## PHACTR4 – Phosphatase and actin regulator, Chlorocebus sabaeus [A0A0D9S811]

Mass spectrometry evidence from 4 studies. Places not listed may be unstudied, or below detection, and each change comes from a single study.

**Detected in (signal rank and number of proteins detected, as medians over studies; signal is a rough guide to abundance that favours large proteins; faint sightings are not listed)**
  Vero E6 cells (Chlorocebus sabaeus with Severe acute respiratory syndrome coronavirus 2) | #2000 of 5300 (2 studies)
  Vero E6 cells | #2100 of 5100 (2 studies)
  COS-7 cells | #5300 of 7900 (1 study)